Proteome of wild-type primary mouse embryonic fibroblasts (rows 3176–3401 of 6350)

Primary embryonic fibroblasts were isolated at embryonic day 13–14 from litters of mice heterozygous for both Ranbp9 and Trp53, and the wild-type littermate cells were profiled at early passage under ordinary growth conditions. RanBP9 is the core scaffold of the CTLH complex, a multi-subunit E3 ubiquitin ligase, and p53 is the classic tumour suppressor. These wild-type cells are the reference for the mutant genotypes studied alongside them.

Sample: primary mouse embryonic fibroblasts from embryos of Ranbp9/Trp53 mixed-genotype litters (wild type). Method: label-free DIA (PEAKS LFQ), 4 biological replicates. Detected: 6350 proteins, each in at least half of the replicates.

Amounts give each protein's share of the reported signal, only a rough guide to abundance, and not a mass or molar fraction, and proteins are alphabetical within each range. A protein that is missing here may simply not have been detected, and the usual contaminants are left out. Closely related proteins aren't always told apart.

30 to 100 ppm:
Phosphatidylserine lipase ABHD16A (Abhd16a) [Q9Z1Q2]; Long-chain-fatty-acid--CoA ligase 5 (Acsl5) [Q8JZR0]; Glycogen debranching enzyme (Agl) [F8VPN4]; Protein argonaute-2 (Ago2) [Q8CJG0]; 1-acyl-sn-glycerol-3-phosphate acyltransferase alpha (Agpat1) [O35083]; 1-acyl-sn-glycerol-3-phosphate acyltransferase gamma (Agpat3) [Q9D517]; Axin interactor, dorsalization-associated protein (Aida) [Q8C4Q6]; Ankyrin repeat and LEM domain-containing protein 2 (Ankle2) [Q6P1H6]; Anthrax toxin receptor 1 (Antxr1) [Q9CZ52]; Amyloid beta A4 precursor protein-binding family B member 1-interacting protein (Apbb1ip) [Q8R5A3]; Apolipoprotein L 6 (Apol6) [B7ZC55]; Rho guanine nucleotide exchange factor 17 (Arhgef17) [Q80U35]; Phospholipid-transporting ATPase IH (Atp11a) [P98197]; V-type proton ATPase 116 kDa subunit a 2 (Atp6v0a2) [P15920]; Methylglutaconyl-CoA hydratase, mitochondrial (Auh) [Q9JLZ3]; Breast cancer anti-estrogen resistance protein 1 (Bcar1) [Q61140]; Calcium-binding protein 39-like (Cab39l) [Q9DB16]; Soluble calcium-activated nucleotidase 1 (Cant1) [Q8VCF1]; Caspase-8 (Casp8) [O89110]; Caveolin-2 (Cav2) [Q9WVC3]; Coiled-coil domain-containing protein 80 (Ccdc80) [Q8R2G6]; G1/S-specific cyclin-D2 (Ccnd2) [P30280]; Copper chaperone for superoxide dismutase (Ccs) [Q9WU84]; CD151 antigen (Cd151) [O35566]; CD2-associated protein (Cd2ap) [Q9JLQ0]; Cold-inducible RNA-binding protein (Cirbp) [P60824]; Cap-specific mRNA (nucleoside-2'-O-)-methyltransferase 1 (Cmtr1) [Q9DBC3]; CCR4-NOT transcription complex subunit 7 (Cnot7) [Q60809].
CCR4-NOT transcription complex subunit 8 (Cnot8) [Q9D8X5]; CCR4-NOT transcription complex subunit 9 (Cnot9) [Q9JKY0]; Collagen alpha-1(XI) chain (Col11a1) [Q61245]; COMM domain-containing protein 7 (Commd7) [Q8BG94]; Copine-2 (Cpne2) [P59108]; Crooked neck-like protein 1 (Crnkl1) [P63154]; Catenin alpha-2 (Ctnna2) [Q61301]; RNA polymerase-associated protein CTR9 homolog (Ctr9) [Q62018]; Dipeptidyl peptidase 1 (Ctsc) [P97821]; Spliceosome-associated protein CWC15 homolog (Cwc15) [Q9JHS9]; Cytohesin-3 (Cyth3) [O08967]; Dynactin subunit 5 (Dctn5) [Q9QZB9]; Dynactin subunit 6 (Dctn6) [Q9WUB4]; DCN1-like protein 1 (Dcun1d1) [Q9QZ73]; Discoidin domain-containing receptor 2 (Ddr2) [Q62371]; DDRGK domain-containing protein 1 (Ddrgk1) [Q80WW9]; ATP-dependent RNA helicase DDX3Y (Ddx3y) [Q62095]; Pre-mRNA-splicing factor ATP-dependent RNA helicase PRP16 (Dhx38) [Q80X98]; Endoribonuclease Dicer (Dicer1) [Q8R418]; Disco-interacting protein 2 homolog A (Dip2a) [Q8BWT5]; DnaJ homolog subfamily C member 25 (Dnajc25) [A2ALW5]; Dr1-associated corepressor (Drap1) [Q9D6N5]; Enoyl-CoA hydratase domain-containing protein 2, mitochondrial (Echdc2) [Q3TLP5]; Polycomb protein EED (Eed) [Q921E6]; Selenocysteine-specific elongation factor (Eefsec) [Q9JHW4]; Embigin (Emb) [P21995]; Protein enabled homolog (Enah) [Q03173]; Endonuclease G, mitochondrial (Endog) [O08600].
Epsin-2 (Epn2) [Q8CHU3]; Endoplasmic reticulum-Golgi intermediate compartment protein 2 (Ergic2) [Q9CR89]; ESF1 homolog (Esf1) [Q3V1V3]; Ecotropic viral integration site 5 protein (Evi5) [P97366]; Exocyst complex component 2 (Exoc2) [Q9D4H1]; Exocyst complex component 8 (Exoc8) [Q6PGF7]; Exostosin-2 (Ext2) [P70428]; Protein FAM91A1 (Fam91a1) [Q3UVG3]; Protocadherin Fat 4 (Fat4) [Q2PZL6]; F-box/WD repeat-containing protein 8 (Fbxw8) [Q8BIA4]; FHF complex subunit HOOK interacting protein 2A (Fhip2a) [Q8CDM8]; FH1/FH2 domain-containing protein 1 (Fhod1) [Q6P9Q4]; Acyl-coenzyme A diphosphatase FITM2 (Fitm2) [P59266]; FK506-binding protein 15 (Fkbp15) [Q6P9Q6]; Formin-binding protein 1-like (Fnbp1l) [Q8K012]; Fos-related antigen 2 (Fosl2) [P47930]; GDP-fucose protein O-fucosyltransferase 4 (Fut11) [Q8BHC9]; FYVE and coiled-coil domain-containing protein 1 (Fyco1) [Q8VDC1]; Gamma-aminobutyric acid receptor-associated protein-like 1 (Gabarapl1) [Q8R3R8]; Growth arrest-specific protein 2 (Gas2) [P11862]; 2-amino-3-ketobutyrate coenzyme A ligase, mitochondrial (Gcat) [O88986]; ADP-ribosylation factor-binding protein GGA1 (Gga1) [Q8R0H9]; ADP-ribosylation factor-binding protein GGA2 (Gga2) [Q6P5E6]; Golgi-associated PDZ and coiled-coil motif-containing protein (Gopc) [Q8BH60]; Glyoxylate reductase/hydroxypyruvate reductase (Grhpr) [Q91Z53]; Beta-adrenergic receptor kinase 1 (Grk2) [Q99MK8]; G-rich sequence factor 1 (Grsf1) [Q8C5Q4]; Guanylate kinase (Guk1) [Q64520].
Protein deacetylase HDAC6 (Hdac6) [Q9Z2V5]; Protein Hook homolog 3 (Hook3) [Q8BUK6]; Phosphatidylinositol 3,4,5-trisphosphate 5-phosphatase 2 (Inppl1) [Q6P549]; Importin-11 (Ipo11) [Q8K2V6]; Immunity-related GTPase family Q protein (Irgq) [Q8VIM9]; Isochorismatase domain-containing protein 2A (Isoc2a) [P85094]; Integrin beta-3 (Itgb3) [O54890]; Integral membrane protein 2C (Itm2c) [Q91VK4]; BTB/POZ domain-containing protein KCTD5 (Kctd5) [Q8VC57]; Kinesin-like protein KIF11 (Kif11) [Q6P9P6]; Chromosome-associated kinesin KIF4 (Kif4) [P33174]; Kelch domain-containing protein 4 (Klhdc4) [Q921I2]; Kelch-like protein 25 (Klhl25) [Q8R2P1]; Kelch-like protein 9 (Klhl9) [Q6ZPT1]; GTPase KRas (Kras) [P32883]; Endoribonuclease LACTB2 (Lactb2) [Q99KR3]; tRNA wybutosine-synthesizing protein 4 (Lcmt2) [Q8BYR1]; VIP36-like protein (Lman2l) [P59481]; Transforming growth factor beta activator LRRC32 (Lrrc32) [G3XA59]; Acyl-protein thioesterase 1 (Lypla1) [P97823]; Melanoma-associated antigen D1 (Maged1) [Q9QYH6]; Lysosomal alpha-mannosidase (Man2b1) [O09159]; Microtubule-associated protein 1 light chain 3 beta (Map1lc3b) [Q9CQV6]; Mitogen-activated protein kinase kinase kinase kinase 4 (Map4k4) [P97820]; Mediator of RNA polymerase II transcription subunit 1 (Med1) [Q925J9]; Protein-L-histidine N-pros-methyltransferase (Mettl9) [Q9EPL4]; MMS19 nucleotide excision repair protein homolog (Mms19) [Q9D071]; Motile sperm domain-containing protein 2 (Mospd2) [Q9CWP6].
Mitochondrial pyruvate carrier 2 (Mpc2) [Q9D023]; Large ribosomal subunit protein uL16m (Mrpl16) [Q99N93]; Large ribosomal subunit protein uL18m (Mrpl18) [Q9CQL5]; Large ribosomal subunit protein uL3m (Mrpl3) [Q99N95]; Large ribosomal subunit protein mL46 (Mrpl46) [Q9EQI8]; Large ribosomal subunit protein mL49 (Mrpl49) [Q9CQ40]; Large ribosomal subunit protein mL65 (Mrps30) [Q9D0G0]; Small ribosomal subunit protein mS31 (Mrps31) [Q61733]; Serine/threonine-protein kinase mTOR (Mtor) [Q9JLN9]; Matrix remodeling-associated protein 8 (Mxra8) [Q9DBV4]; Unconventional myosin-IXb (Myo9b) [Q9QY06]; N-acetyl-D-glucosamine kinase (Nagk) [Q9QZ08]; Alpha-N-acetylglucosaminidase (Naglu) [O88325]; Nck-associated protein 1-like (Nckap1l) [Q8K1X4]; NADH dehydrogenase [ubiquinone] 1 beta subcomplex subunit 3 (Ndufb3) [Q9CQZ6]; Protein Niban 1 (Niban1) [Q3UW53]; Nucleolar protein 9 (Nop9) [Q8BMC4]; GTPase NRas (Nras) [P08556]; N-terminal Xaa-Pro-Lys N-methyltransferase 1 (Ntmt1) [Q8R2U4]; Cytosolic Fe-S cluster assembly factor NUBP1 (Nubp1) [Q9R060]; Cytosolic Fe-S cluster assembly factor NUBP2 (Nubp2) [Q9R061]; Protein O-GlcNAcase (Oga) [Q9EQQ9]; Oxysterol-binding protein-related protein 3 (Osbpl3) [Q9DBS9]; Oxysterol-binding protein-related protein 9 (Osbpl9) [A2A8Z1]; Mitochondrial inner membrane protein OXA1L (Oxa1l) [Q8BGA9]; Polyadenylate-binding protein 5 (Pabpc4l) [G5E8X2]; Protein polybromo-1 (Pbrm1) [Q8BSQ9]; Inactive tyrosine-protein kinase PEAK1 (Peak1) [Q69Z38].
Protein pelota homolog (Pelo) [Q80X73]; ATP-dependent 6-phosphofructokinase, muscle type (Pfkm) [P47857]; Phosphorylated adapter RNA export protein (Phax) [Q9JJT9]; Phosphatidylserine decarboxylase proenzyme, mitochondrial (Pisd) [Q8BSF4]; Serine/threonine-protein kinase N1 (Pkn1) [P70268]; Pogo transposable element with ZNF domain (Pogz) [Q8BZH4]; Protein phosphatase 1 regulatory subunit 12B (Ppp1r12b) [Q8BG95]; Protein phosphatase 1 regulatory subunit 12C (Ppp1r12c) [Q3UMT1]; Serine/threonine-protein phosphatase 2A 55 kDa regulatory subunit B gamma isoform (Ppp2r2c) [Q8BG02]; Serine/threonine-protein phosphatase 2B catalytic subunit gamma isoform (Ppp3cc) [P48455]; Major prion protein (Prnp) [P04925]; Proteasome assembly chaperone 2 (Psmg2) [Q9EST4]; Ester hydrolase C11orf54 homolog (Q91V76); Queuosine 5'-phosphate N-glycosylase/hydrolase (QNG1) [G3X8U3]; Rab GTPase-binding effector protein 2 (Rabep2) [Q91WG2]; Rab5 GDP/GTP exchange factor (Rabgef1) [Q9JM13]; Probable arginine--tRNA ligase, mitochondrial (Rars2) [Q3U186]; RNA-binding protein 34 (Rbm34) [Q8C5L7]; Reticulophagy regulator 3 (Retreg3) [Q9CQV4]; RNA exonuclease 4 (Rexo4) [Q6PAQ4]; E3 ubiquitin-protein ligase RING1 (Ring1) [O35730]; Regulator of microtubule dynamics protein 3 (Rmdn3) [Q3UJU9]; 60S ribosomal protein L29 (Rpl27rt) [W4VSN7]; Ribosomal protein S6 kinase alpha-1 (Rps6ka1) [P18653]; Ribonucleoside-diphosphate reductase subunit M2 B (Rrm2b) [Q6PEE3]; RWD domain-containing protein 4 (Rwdd4) [Q9CPR1]; Protein Smaug homolog 1 (Samd4a) [Q8CBY1]; U4/U6.U5 tri-snRNP-associated protein 1 (Sart1) [Q9Z315].
Syndecan-4 (Sdc4) [O35988]; 45 kDa calcium-binding protein (Sdf4) [Q61112]; Nucleoporin SEH1 (Seh1l) [Q8R2U0]; Selenide, water dikinase 2 (Sephs2) [P97364]; Splicing factor, suppressor of white-apricot homolog (Sfswap) [Q3USH5]; Sphingosine-1-phosphate phosphatase 1 (Sgpp1) [Q9JI99]; Endophilin-B2 (Sh3glb2) [Q8R3V5]; Leucine-rich repeat protein SHOC-2 (Shoc2) [O88520]; Nucleotide exchange factor SIL1 (Sil1) [Q9EPK6]; Solute carrier family 35 member E1 (Slc35e1) [Q8CD26]; Solute carrier family 38 member 10 (Slc38a10) [Q5I012]; Zinc transporter ZIP6 (Slc39a6) [Q8C145]; Sodium/hydrogen exchanger 1 (Slc9a1) [Q61165]; Ribosome biogenesis protein SLX9 homolog (Slx9) [P58468]; Survival of motor neuron-related-splicing factor 30 (Smndc1) [Q8BGT7]; Sphingomyelin phosphodiesterase 2 (Smpd2) [O70572]; Synaptosomal-associated protein 29 (Snap29) [Q9ERB0]; Sorting nexin-18 (Snx18) [Q91ZR2]; Snf2-related CREBBP activator protein (Srcap) [A0A087WQ44]; Stromal interaction molecule 1 (Stim1) [P70302]; Serine/threonine-protein kinase 3 (Stk3) [Q9JI10]; Formylglycine-generating enzyme (Sumf1) [Q8R0F3]; Nesprin-2 (Syne2) [Q6ZWQ0]; Protein TANC1 (Tanc1) [Q0VGY8]; Tax1-binding protein 1 homolog (Tax1bp1) [Q3UKC1]; THO complex subunit 5 homolog (Thoc5) [Q8BKT7]; Cytotoxic granule associated RNA binding protein TIA1 (Tia1) [P52912]; Transmembrane protein 245 (Tmem245) [B1AZA5].
Transmembrane protein 256 (Tmem256) [Q5F285]; Transmembrane protein 70, mitochondrial (Tmem70) [Q921N7]; TATA element modulatory factor (Tmf1) [B9EKI3]; Thioredoxin-related transmembrane protein 2 (Tmx2) [Q9D710]; Toll-interacting protein (Tollip) [Q9QZ06]; Targeting protein for Xklp2 (Tpx2) [A2APB8]; tRNA methyltransferase 10 homolog C (Trmt10c) [Q3UFY8]; tRNA (adenine(58)-N(1))-methyltransferase non-catalytic subunit TRM6 (Trmt6) [Q8CE96]; tRNA (adenine(58)-N(1))-methyltransferase catalytic subunit TRMT61A (Trmt61a) [Q80XC2]; Tubulin alpha-8 chain (Tuba8) [Q9JJZ2]; Tubby-related protein 3 (Tulp3) [O88413]; Thioredoxin, mitochondrial (Txn2) [P97493]; Thymidylate synthase (Tyms) [P07607]; Ubiquitin-conjugating enzyme E2 H (Ube2h) [P62257]; Ubiquitin-conjugating enzyme E2 J2 (Ube2j2) [Q6P073]; Ubiquitin-like domain-containing CTD phosphatase 1 (Ublcp1) [Q8BGR9]; UBX domain-containing protein 7 (Ubxn7) [Q6P5G6]; E3 ubiquitin-protein ligase UHRF1 (Uhrf1) [Q8VDF2]; Ubiquitin carboxyl-terminal hydrolase 24 (Usp24) [B1AY13]; Vacuolar ATPase assembly protein VMA22 (Vma22) [Q8VE99]; Vacuolar protein sorting-associated protein 28 homolog (Vps28) [Q9D1C8]; WASH complex subunit 1 (Washc1) [Q8VDD8]; WD repeat-containing protein 70 (Wdr70) [Q3TWF6]; Serine/threonine-protein kinase WNK2 (Wnk2) [Q3UH66]; Serine/threonine-protein kinase WNK3 (Wnk3) [Q80XP9]; X-ray repair cross-complementing protein 5 (Xrcc5) [P27641]; Protein YIPF3 (Yipf3) [Q3UDR8]; Zinc finger and BTB domain-containing protein 7A (Zbtb7a) [O88939].
Zinc finger CCCH domain-containing protein 4 (Zc3h4) [Q6ZPZ3]; Zinc finger CCHC domain-containing protein 24 (Zcchc24) [B2RVL6].